**Oryza sativa Os02g0741500 (Os02g0741500 protein) [Q6Z7R9]**

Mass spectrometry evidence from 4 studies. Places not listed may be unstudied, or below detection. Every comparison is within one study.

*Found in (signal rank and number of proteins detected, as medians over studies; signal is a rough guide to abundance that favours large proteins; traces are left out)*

- shoot (Oryza sativa with Rhizoctonia solani); no. 1400 of 4300 (1 study)
- shoot; no. 1400 of 4300 (1 study)
- leaf; no. 2700 of 7000 (2 studies, 1300 to 4100)
- seedling; no. 2400 of 4200 (1 study)